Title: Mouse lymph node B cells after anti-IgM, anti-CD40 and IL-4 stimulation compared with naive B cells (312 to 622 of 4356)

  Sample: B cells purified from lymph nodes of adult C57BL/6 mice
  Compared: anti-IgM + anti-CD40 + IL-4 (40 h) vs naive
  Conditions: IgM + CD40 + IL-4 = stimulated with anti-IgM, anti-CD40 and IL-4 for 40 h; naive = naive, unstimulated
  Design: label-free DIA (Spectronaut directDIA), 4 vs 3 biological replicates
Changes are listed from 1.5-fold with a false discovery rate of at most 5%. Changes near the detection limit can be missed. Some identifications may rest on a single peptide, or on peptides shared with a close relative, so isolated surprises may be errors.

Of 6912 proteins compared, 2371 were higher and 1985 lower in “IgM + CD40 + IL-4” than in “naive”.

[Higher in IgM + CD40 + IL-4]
  Calcoco1, Calcium-binding and coiled-coil domain-containing protein 1 [13-fold, 4/4 agree]
  Minpp1, Multiple inositol polyphosphate phosphatase 1 [13-fold, 4/4 agree]
  Slc7a5, Large neutral amino acids transporter small subunit 1 [13-fold, 4/4 agree]
  Znrd2, Protein ZNRD2 [13-fold, 4/4 agree]
  Tarbp1, tRNA (guanosine(18)-2'-O)-methyltransferase TARBP1 [13-fold, 4/4 agree]
  Hook1, Protein Hook homolog 1 [13-fold, 4/4 agree]
  Dpcd, Protein DPCD [12-fold, 4/4 agree]
  Pkib, cAMP-dependent protein kinase inhibitor beta [12-fold, 4/4 agree]
  Cox17, Cytochrome c oxidase copper chaperone [12-fold, 4/4 agree]
  Etv6, Transcription factor ETV6 [12-fold, 4/4 agree]
  Ttf2, Transcription termination factor 2 [12-fold, 4/4 agree]
  Mvd, Diphosphomevalonate decarboxylase [12-fold, 4/4 agree]
  Slc2a6, Solute carrier family 2, facilitated glucose transporter member 6 [12-fold, 4/4 agree]
  Zbtb38, Q3CtBP-interacting BTB zinc finger protein [12-fold, 4/4 agree]
  Gemin6, Gem-associated protein 6 [11-fold, 4/4 agree]
  Cox10, Protoheme IX farnesyltransferase, mitochondrial [11-fold, 4/4 agree]
  Idi1, Isopentenyl-diphosphate Delta-isomerase 1 [11-fold, 4/4 agree]
  Cdk4, Cyclin-dependent kinase 4 [10-fold, 4/4 agree]
  Tubal3, Tubulin alpha chain-like 3 [10-fold, 4/4 agree]
  Fabp5, Fatty acid-binding protein 5 [10-fold, 4/4 agree]
  Pola1, DNA polymerase alpha catalytic subunit [10-fold, 4/4 agree]
  Prrc2b, Protein PRRC2B [10-fold, 4/4 agree]
  Tfap4, Q9Activator protein 4 [9.9-fold, 4/4 agree]
  Zc3h12c, Probable ribonuclease ZC3H12C [9.9-fold, 4/4 agree]
  Prmt7, Protein arginine N-methyltransferase 7 [9.8-fold, 4/4 agree]
  Mrpl20, Large ribosomal subunit protein bL20m [9.8-fold, 4/4 agree]
  Vhl, von Hippel-Lindau disease tumor suppressor [9.8-fold, 4/4 agree]
  Csnk2a2ip, Casein kinase II subunit alpha'-interacting protein [9.7-fold, 4/4 agree]
  Rrp1b, Ribosomal RNA processing protein 1 homolog B [9.6-fold, 4/4 agree]
  Optn, Optineurin [9.5-fold, 4/4 agree]
  Mtatp6, ATP synthase F(0) complex subunit a [9.5-fold, 4/4 agree]
  Nkrf, NF-kappa-B-repressing factor [9.4-fold, 4/4 agree]
  Larp4, La-related protein 4 [9.4-fold, 4/4 agree]
  Prim2, DNA primase large subunit [9.4-fold, 4/4 agree]
  Heatr3, HEAT repeat-containing protein 3 [9.3-fold, 4/4 agree]
  Psat1, Phosphoserine aminotransferase [9.3-fold, 4/4 agree]
  Rpl18, Large ribosomal subunit protein eL18 [9.3-fold, 4/4 agree]
  Pcna, Proliferating cell nuclear antigen [9.1-fold, 4/4 agree]
  Grsf1, G-rich sequence factor 1 [9.1-fold, 4/4 agree]
  Tti2, TELO2-interacting protein 2 [9-fold, 4/4 agree]
  Fmnl3, Formin-like protein 3 [8.8-fold, 4/4 agree]
  Niban3, D3Niban apoptosis regulator 3 [8.8-fold, 4/4 agree]
  Noa1, Nitric oxide-associated protein 1 [8.8-fold, 4/4 agree]
  Mapkbp1, Mitogen-activated protein kinase-binding protein 1 [8.7-fold, 4/4 agree]
  Tlr7, Toll-like receptor 7 [8.6-fold, 4/4 agree]
  Ralb, Ras-related protein Ral-B [8.6-fold, 4/4 agree]
  Coq8b, Atypical kinase COQ8B, mitochondrial [8.6-fold, 4/4 agree]
  Far1, Fatty acyl-CoA reductase 1 [8.5-fold, 4/4 agree]
  Klhdc4, Kelch domain-containing protein 4 [8.3-fold, 4/4 agree]
  Fdps, Farnesyl pyrophosphate synthase [8.3-fold, 4/4 agree]
  Rnf168, E3 ubiquitin-protein ligase RNF168 [8.2-fold, 4/4 agree]
  Lsm14b, Protein LSM14 homolog B [8.2-fold, 4/4 agree]
  Mt2, Metallothionein-2 [8.1-fold, 4/4 agree]
  Acsl4, Long-chain-fatty-acid--CoA ligase 4 [8.1-fold, 4/4 agree]
  Mcm6, DNA replication licensing factor MCM6 [8.1-fold, 4/4 agree]
  Slc38a2, Sodium-coupled neutral amino acid symporter 2 [8.1-fold, 4/4 agree]
  Ero1a, ERO1-like protein alpha [8-fold, 4/4 agree]
  Ezh2, Histone-lysine N-methyltransferase EZH2 [7.8-fold, 4/4 agree]
  Il4i1, L-amino-acid oxidase [7.7-fold, 4/4 agree]
  Pisd, Phosphatidylserine decarboxylase proenzyme, mitochondrial [7.7-fold, 4/4 agree]
  Znf281, Zinc finger protein 281 [7.7-fold, 4/4 agree]
  Igsf8, Immunoglobulin superfamily member 8 [7.7-fold, 4/4 agree]
  Tmed3, Transmembrane emp24 domain-containing protein 3 [7.7-fold, 4/4 agree]
  Pros1, Vitamin K-dependent protein S [7.7-fold, 4/4 agree]
  Gna14, Guanine nucleotide-binding protein subunit alpha-14 [7.6-fold, 4/4 agree]
  Rpl22l1, Ribosomal protein eL22-like 1 [7.6-fold, 4/4 agree]
  Mcm5, DNA replication licensing factor MCM5 [7.6-fold, 4/4 agree]
  Higd1a, HIG1 domain family member 1A, mitochondrial [7.6-fold, 4/4 agree]
  Kdm5c, Lysine-specific demethylase 5C [7.5-fold, 4/4 agree]
  Tnrc6a, Trinucleotide repeat-containing gene 6A protein [7.5-fold, 4/4 agree]
  Itgb1, Integrin beta-1 [7.2-fold, 4/4 agree]
  Pfkp, ATP-dependent 6-phosphofructokinase, platelet type [7.2-fold, 4/4 agree]
  Trim32, E3 ubiquitin-protein ligase TRIM32 [7.2-fold, 4/4 agree]
  Tgtp2/Tgtp1, T-cell-specific guanine nucleotide triphosphate-binding protein 2 [7.2-fold, 4/4 agree]
  Nck2, Cytoplasmic protein NCK2 [7.1-fold, 4/4 agree]
  Mcm3, DNA replication licensing factor MCM3 [7.1-fold, 4/4 agree]
  Ubap2, Ubiquitin-associated protein 2 [7.1-fold, 4/4 agree]
  Rplp1, Large ribosomal subunit protein P1 [7.1-fold, 4/4 agree]
  Ltv1, Protein LTV1 homolog [7.1-fold, 4/4 agree]
  Cebpz, CCAAT/enhancer-binding protein zeta [7.1-fold, 4/4 agree]
  Cers5, Ceramide synthase 5 [7.1-fold, 4/4 agree]
  Knop1, Lysine-rich nucleolar protein 1 [7-fold, 4/4 agree]
  Nectin1, Nectin-1 [7-fold, 4/4 agree]
  Cenpi, Centromere protein I [7-fold, 4/4 agree]
  Nudt4, Diphosphoinositol polyphosphate phosphohydrolase 2 [7-fold, 4/4 agree]
  Nab1, NGFI-A-binding protein 1 [6.9-fold, 4/4 agree]
  Aven, Cell death regulator Aven [6.9-fold, 4/4 agree]
  Mcm7, DNA replication licensing factor MCM7 [6.9-fold, 4/4 agree]
  Cmss1, Protein CMSS1 [6.9-fold, 4/4 agree]
  Egln1, Egl nine homolog 1 [6.9-fold, 4/4 agree]
  Spc25, Kinetochore protein Spc25 [6.9-fold, 4/4 agree]
  Ndrg1, Protein NDRG1 [6.8-fold, 4/4 agree]
  Rnft1, E3 ubiquitin-protein ligase RNFT1 [6.8-fold, 4/4 agree]
  Slc2a3, Solute carrier family 2, facilitated glucose transporter member 3 [6.8-fold, 4/4 agree]
  Q3TTL0, Uncharacterized protein C3orf38 homolog [6.8-fold, 4/4 agree]
  Grn, Progranulin [6.8-fold, 4/4 agree]
  Lyar, Cell growth-regulating nucleolar protein [6.7-fold, 4/4 agree]
  Ybx3, Y-box-binding protein 3 [6.7-fold, 4/4 agree]
  Baiap2, BAR/IMD domain-containing adapter protein 2 [6.7-fold, 4/4 agree]
  Atxn10, Ataxin-10 [6.7-fold, 4/4 agree]
  Usp36, Ubiquitin carboxyl-terminal hydrolase 36 [6.7-fold, 4/4 agree]
  Clec2i, C-type lectin domain family 2 member I [6.7-fold, 4/4 agree]
  Mcm4, DNA replication licensing factor MCM4 [6.7-fold, 4/4 agree]

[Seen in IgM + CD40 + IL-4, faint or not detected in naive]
  Prc1, Protein regulator of cytokinesis 1 [4/4 replicates]
  Arhgap11a, Rho GTPase-activating protein 11A [4/4 replicates]
  Stau2, Double-stranded RNA-binding protein Staufen homolog 2 [4/4 replicates]
  Espl1, Separin [4/4 replicates]
  Diaph3, Protein diaphanous homolog 3 [4/4 replicates]
  Gins3, DNA replication complex GINS protein PSF3 [4/4 replicates]
  Phlpp1, PH domain leucine-rich repeat-containing protein phosphatase 1 [4/4 replicates]
  Hjurp, Holliday junction recognition protein [4/4 replicates]
  Dnph1, 5-hydroxymethyl-dUMP N-hydrolase [4/4 replicates]
  Ifitm2, Interferon-induced transmembrane protein 2 [4/4 replicates]
  Ttk, Dual specificity protein kinase TTK [4/4 replicates]
  Orc6, Origin recognition complex subunit 6 [4/4 replicates]
  Cdca5, Sororin [4/4 replicates]
  Map2, Microtubule-associated protein 2 [4/4 replicates]
  Brca1, Breast cancer type 1 susceptibility protein homolog [4/4 replicates]
  Brip1, Fanconi anemia group J protein homolog [4/4 replicates]
  Mms22l, Protein MMS22-like [4/4 replicates]
  Nuf2, Kinetochore protein Nuf2 [4/4 replicates]
  Rad54l, DNA repair and recombination protein RAD54-like [4/4 replicates]
  Nrp2, Neuropilin-2 [4/4 replicates]
  Tstd2, Thiosulfate sulfurtransferase/rhodanese-like domain-containing protein 2 [4/4 replicates]
  DSCC1, Sister chromatid cohesion protein DCC1 [4/4 replicates]
  Kdm6b, Lysine-specific demethylase 6B [4/4 replicates]
  Sirpa, Tyrosine-protein phosphatase non-receptor type substrate 1 [4/4 replicates]
  Cenpe, Centromere-associated protein E [4/4 replicates]
  Dna2, DNA replication ATP-dependent helicase/nuclease DNA2 [4/4 replicates]
  Fmnl2, Formin-like protein 2 [4/4 replicates]
  Ckb, Creatine kinase B-type [4/4 replicates]
  Glce, D-glucuronyl C5-epimerase [4/4 replicates]
  Tjp2, Tight junction protein 2 [4/4 replicates]
  Pdcd1, Programmed cell death protein 1 [4/4 replicates]
  Dot1l, Q6Histone-lysine N-methyltransferase, H3 lysine-79 specific [4/4 replicates]
  Dus2, tRNA-dihydrouridine(20) synthase [NAD(P)+]-like [4/4 replicates]
  Spc24, Kinetochore protein Spc24 [4/4 replicates]
  Gng12, Guanine nucleotide-binding protein G(I)/G(S)/G(O) subunit gamma-12 [4/4 replicates]
  Cenph, Centromere protein H [4/4 replicates]
  Rrn3, RNA polymerase I-specific transcription initiation factor RRN3 [4/4 replicates]
  Tagap, T-cell activation Rho GTPase-activating protein [4/4 replicates]
  Ung, Uracil-DNA glycosylase [4/4 replicates]
  Dhrs13, Dehydrogenase/reductase SDR family member 13 [4/4 replicates]
  Cd69, Early activation antigen CD69 [4/4 replicates]
  Gins1, DNA replication complex GINS protein PSF1 [4/4 replicates]
  Cdc20, Cell division cycle protein 20 homolog [4/4 replicates]
  Plod3, Multifunctional procollagen lysine hydroxylase and glycosyltransferase LH3 [4/4 replicates]
  Fads2, Acyl-CoA 6-desaturase [4/4 replicates]
  Arhgap5, Rho GTPase-activating protein 5 [4/4 replicates]
  Abca6, ATP-binding cassette sub-family A member 6 [4/4 replicates]
  Polr2f, DNA-directed RNA polymerases I, II, and III subunit RPABC2 [4/4 replicates]
  Ppef2, Serine/threonine-protein phosphatase with EF-hands 2 [4/4 replicates]
  Ckap2, Cytoskeleton-associated protein 2 [4/4 replicates]
  Gfi1, Zinc finger protein Gfi-1 [4/4 replicates]
  Vcam1, Vascular cell adhesion protein 1 [4/4 replicates]
  Alas1, 5-aminolevulinate synthase, non-specific, mitochondrial [4/4 replicates]
  Hivep3, Transcription factor HIVEP3 [4/4 replicates]
  Anln, Anillin [4/4 replicates]
  Il12rb1, Interleukin-12 receptor subunit beta-1 [4/4 replicates]
  Utp14b, U3 small nucleolar RNA-associated protein 14 homolog B [4/4 replicates]
  Usp1, Ubiquitin carboxyl-terminal hydrolase 1 [4/4 replicates]
  Clspn, Claspin [4/4 replicates]
  Gmnn, Geminin [4/4 replicates]
  Eef1akmt4-Ece2, EEF1AKMT4-ECE2 readthrough transcript protein [4/4 replicates]
  Fads1, Acyl-CoA (8-3)-desaturase [4/4 replicates]
  Klhl25, Kelch-like protein 25 [4/4 replicates]
  Dsn1, Kinetochore-associated protein DSN1 homolog [4/4 replicates]
  Lad1, Ladinin-1 [4/4 replicates]
  Znhit3, Zinc finger HIT domain-containing protein 3 [4/4 replicates]
  Ska3, SKA complex subunit 3 [4/4 replicates]
  Mcm10, Protein MCM10 homolog [4/4 replicates]
  Med28, Mediator of RNA polymerase II transcription subunit 28 [4/4 replicates]
  Jade3, Protein Jade-3 [4/4 replicates]
  Fam185a, Protein FAM185A [4/4 replicates]
  Slc29a1, Equilibrative nucleoside transporter 1 [4/4 replicates]
  Pycr1, Pyrroline-5-carboxylate reductase 1, mitochondrial [4/4 replicates]
  Ect2, Protein ECT2 [4/4 replicates]
  Dtl, Denticleless protein homolog [4/4 replicates]
  Rex1bd, Required for excision 1-B domain-containing protein [4/4 replicates]
  Gtse1, G2 and S phase-expressed protein 1 [4/4 replicates]
  Aurka, Aurora kinase A [4/4 replicates]
  Mis18bp1, Mis18-binding protein 1 [4/4 replicates]
  Ak6, Adenylate kinase isoenzyme 6 [4/4 replicates]
  Firrm, FIGNL1-interacting regulator of recombination and mitosis [4/4 replicates]
  Alpl, Alkaline phosphatase, tissue-nonspecific isozyme [4/4 replicates]
  Il2ra, Interleukin-2 receptor subunit alpha [4/4 replicates]
  Gen1, Flap endonuclease GEN homolog 1 [4/4 replicates]
  Tet2, Methylcytosine dioxygenase TET2 [4/4 replicates]
  Cks2, Cyclin-dependent kinases regulatory subunit 2 [4/4 replicates]
  Litaf, Lipopolysaccharide-induced tumor necrosis factor-alpha factor homolog [4/4 replicates]
  Tipin, TIMELESS-interacting protein [4/4 replicates]
  Mllt10, Protein AF-10 [4/4 replicates]
  Klhdc2, Kelch domain-containing protein 2 [4/4 replicates]
  Larp1b, F6U5La ribonucleoprotein 1B [4/4 replicates]
  Tmem131, Transmembrane protein 131 [4/4 replicates]
  Lpl, Lipoprotein lipase [4/4 replicates]
  Stx11, Syntaxin-11 [4/4 replicates]
  Ckap2l, Cytoskeleton-associated protein 2-like [4/4 replicates]
  Mlkl, Mixed lineage kinase domain-like protein [4/4 replicates]
  Il5ra, Interleukin-5 receptor subunit alpha [4/4 replicates]
  Med9, Mediator of RNA polymerase II transcription subunit 9 [4/4 replicates]
  Rmi2, RecQ-mediated genome instability protein 2 [4/4 replicates]
  Ubiad1, UbiA prenyltransferase domain-containing protein 1 [4/4 replicates]
  Ell2, RNA polymerase II elongation factor ELL2 [4/4 replicates]
  Cdca3, Cell division cycle-associated protein 3 [4/4 replicates]
  Sc5d, Lathosterol oxidase [4/4 replicates]
  Dctpp1, dCTP pyrophosphatase 1 [4/4 replicates]

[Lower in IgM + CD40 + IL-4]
  Fcmr, Immunoglobulin mu Fc receptor [13-fold, 4/4 agree]
  Naga, Alpha-N-acetylgalactosaminidase [13-fold, 4/4 agree]
  Nek3, Serine/threonine-protein kinase Nek3 [13-fold, 3/3 agree]
  Hace1, E3 ubiquitin-protein ligase HACE1 [13-fold, 4/4 agree]
  Cmah, Cytidine monophosphate-N-acetylneuraminic acid hydroxylase [13-fold, 4/4 agree]
  Mast4, Microtubule-associated serine/threonine-protein kinase 4 [12-fold, 3/3 agree]
  Pecam1, Platelet endothelial cell adhesion molecule [12-fold, 4/4 agree]
  Abcd1, ATP-binding cassette sub-family D member 1 [12-fold, 4/4 agree]
  Mfge8, Lactadherin [12-fold, 4/4 agree]
  Dolpp1, Dolichyldiphosphatase 1 [12-fold, 4/4 agree]
  Tm6sf1, Transmembrane 6 superfamily member 1 [12-fold, 2/2 agree]
  Rin3, Ras and Rab interactor 3 [12-fold, 4/4 agree]
  Serping1, Plasma protease C1 inhibitor [12-fold, 3/3 agree]
  Lmna, Prelamin-A/C [12-fold, 4/4 agree]
  Eme2, Structure-specific endonuclease subunit EME2 [12-fold, 4/4 agree]
  Cep120, Centrosomal protein of 120 kDa [11-fold, 4/4 agree]
  Serpinb1a, Leukocyte elastase inhibitor A [11-fold, 4/4 agree]
  Tec, Tyrosine-protein kinase Tec [11-fold, 4/4 agree]
  Spi1, Transcription factor PU.1 [11-fold, 4/4 agree]
  Tdrd7, Tudor domain-containing protein 7 [11-fold, 4/4 agree]
  Ap1s2, AP-1 complex subunit sigma-2 [11-fold, 4/4 agree]
  Efr3a, Protein EFR3 homolog A [11-fold, 4/4 agree]
  Il16, Pro-interleukin-16 [11-fold, 4/4 agree]
  Mgst3, Glutathione S-transferase 3, mitochondrial [11-fold, 4/4 agree]
  Endod1, Endonuclease domain-containing 1 protein [11-fold, 3/3 agree]
  Gpat3, Glycerol-3-phosphate acyltransferase 3 [11-fold, 4/4 agree]
  Znf260, Zinc finger protein 260 [11-fold, 2/2 agree]
  Itpr3, Inositol 1,4,5-trisphosphate-gated calcium channel ITPR3 [11-fold, 4/4 agree]
  Ppm1m, Protein phosphatase 1M [10-fold, 3/3 agree]
  Gimap7, Q8GTPase, IMAP family member 7 [10-fold, 4/4 agree]
  P01796, Ig heavy chain V-III region A4 [10-fold, 4/4 agree]
  Paxx, Protein PAXX [10-fold, 4/4 agree]
  Epsti1, Epithelial-stromal interaction protein 1 [10-fold, 4/4 agree]
  Rigi, Antiviral innate immune response receptor RIG-I [10-fold, 4/4 agree]
  Itprip, Inositol 1,4,5-trisphosphate receptor-interacting protein [10-fold, 4/4 agree]
  Kctd12, BTB/POZ domain-containing protein KCTD12 [10-fold, 4/4 agree]
  Pld4, 5'-3' exonuclease PLD4 [10-fold, 4/4 agree]
  Fcrla, Fc receptor-like A [10-fold, 4/4 agree]
  Abi3, ABI gene family member 3 [10-fold, 4/4 agree]
  Cutc, Copper homeostasis protein cutC homolog [10-fold, 4/4 agree]
  Mecp2, Methyl-CpG-binding protein 2 [10-fold, 4/4 agree]
  Itih4, Inter alpha-trypsin inhibitor, heavy chain 4 [10-fold, 4/4 agree]
  Them4, Acyl-coenzyme A thioesterase THEM4 [10-fold, 4/4 agree]
  Atp8a1, Phospholipid-transporting ATPase IA [10-fold, 4/4 agree]
  Pik3c2b, E9Phosphatidylinositol-4-phosphate 3-kinase catalytic subunit type 2 beta [10-fold, 4/4 agree]
  Ttc38, Tetratricopeptide repeat protein 38 [9.9-fold, 4/4 agree]
  Det1, DET1 homolog [9.8-fold, 2/2 agree]
  Dgka, Diacylglycerol kinase alpha [9.8-fold, 4/4 agree]
  Cep95, Centrosomal protein of 95 kDa [9.8-fold, 4/4 agree]
  Fbln1, Fibulin-1 [9.7-fold, 4/4 agree]
  Rdh12, Retinol dehydrogenase 12 [9.7-fold, 4/4 agree]
  Faah, Fatty-acid amide hydrolase 1 [9.6-fold, 4/4 agree]
  Cpt1a, Carnitine O-palmitoyltransferase 1, liver isoform [9.5-fold, 4/4 agree]
  Thumpd2, U6 snRNA (guanine-N(2))-methyltransferase THUMPD2 [9.5-fold, 4/4 agree]
  Tnfaip8l2, Tumor necrosis factor alpha-induced protein 8-like protein 2 [9.5-fold, 4/4 agree]
  Ublcp1, Ubiquitin-like domain-containing CTD phosphatase 1 [9.4-fold, 4/4 agree]
  Mob1a, MOB kinase activator 1A [9.4-fold, 4/4 agree]
  N4bp2l1, NEDD4-binding protein 2-like 1 [9.4-fold, 2/2 agree]
  Coq8a, Atypical kinase COQ8A, mitochondrial [9.3-fold, 4/4 agree]
  Trp53i11, Tumor protein p53-inducible protein 11 [9.3-fold, 4/4 agree]
  Acss1, Acetyl-coenzyme A synthetase 2-like, mitochondrial [9.3-fold, 4/4 agree]
  Lrrk2, Leucine-rich repeat serine/threonine-protein kinase 2 [9.3-fold, 4/4 agree]
  Ccm2, Cerebral cavernous malformations protein 2 homolog [9.1-fold, 4/4 agree]
  Eml3, Echinoderm microtubule-associated protein-like 3 [9.1-fold, 4/4 agree]
  Atg16l2, Protein Atg16l2 [9.1-fold, 4/4 agree]
  Afg1l, AFG1-like ATPase [9.1-fold, 3/3 agree]
  Fadd, FAS-associated death domain protein [9-fold, 4/4 agree]
  Itga4, Integrin alpha-4 [9-fold, 4/4 agree]
  Neil1, Endonuclease 8-like 1 [8.9-fold, 4/4 agree]
  Gstm1, Glutathione S-transferase Mu 1 [8.8-fold, 4/4 agree]
  Klf2, Krueppel-like factor 2 [8.8-fold, 3/3 agree]
  Gdpgp1, GDP-D-glucose phosphorylase 1 [8.7-fold, 4/4 agree]
  Crat, Carnitine O-acetyltransferase [8.7-fold, 4/4 agree]
  Cep164, Centrosomal protein of 164 kDa [8.7-fold, 3/3 agree]
  Poc5, Centrosomal protein POC5 [8.6-fold, 4/4 agree]
  Plbd1, Phospholipase B-like 1 [8.6-fold, 4/4 agree]
  Eeig1, Early estrogen-induced gene 1 protein [8.5-fold, 4/4 agree]
  Vrk3, Serine/threonine-protein kinase VRK3 [8.5-fold, 4/4 agree]
  P01804, Ig heavy chain V-III region HPC76 [8.4-fold, 3/3 agree]
  Myh4, Myosin-4 [8.4-fold, 4/4 agree]
  Cytip, Cytohesin-interacting protein [8.2-fold, 4/4 agree]
  Ptgr1, Prostaglandin reductase 1 [8.2-fold, 4/4 agree]
  Cmpk2, UMP-CMP kinase 2, mitochondrial [8.1-fold, 4/4 agree]
  Map3k3, Mitogen-activated protein kinase kinase kinase 3 [8.1-fold, 2/2 agree]
  H3-5, Histone H3.3C [8.1-fold, 4/4 agree]
  Zbtb7b, Zinc finger and BTB domain-containing protein 7B [8.1-fold, 3/3 agree]
  Kmo, Kynurenine 3-monooxygenase [8.1-fold, 4/4 agree]
  Cxcr5, C-X-C chemokine receptor type 5 [8.1-fold, 4/4 agree]
  Nhej1, Non-homologous end-joining factor 1 [8-fold, 4/4 agree]
  Sfxn3, Sideroflexin-3 [8-fold, 4/4 agree]
  Irak3, Interleukin-1 receptor-associated kinase 3 [8-fold, 4/4 agree]
  Pcif1, mRNA (2'-O-methyladenosine-N(6)-)-methyltransferase [8-fold, 4/4 agree]
  Trim34a, E3 ubiquitin-protein ligase TRIM34A [8-fold, 4/4 agree]
  Znf22, Zinc finger protein 22 [8-fold, 4/4 agree]
  Fbxl8, F-box/LRR-repeat protein 8 [7.9-fold, 4/4 agree]
  Igf2, Insulin-like growth factor 2 [7.9-fold, 4/4 agree]
  F2, Prothrombin [7.9-fold, 4/4 agree]
  Sp100, Nuclear autoantigen Sp-100 [7.9-fold, 4/4 agree]
  Dffb, DNA fragmentation factor subunit beta [7.8-fold, 4/4 agree]
  Ldhb, L-lactate dehydrogenase B chain [7.8-fold, 3/3 agree]
  Alox5ap, Arachidonate 5-lipoxygenase-activating protein [7.8-fold, 2/2 agree]
  Dipk1a, Divergent protein kinase domain 1A [7.8-fold, 2/2 agree]
  Igfbp2, Insulin-like growth factor-binding protein 2 [7.8-fold, 3/3 agree]
  Cept1, Choline/ethanolaminephosphotransferase 1 [7.8-fold, 4/4 agree]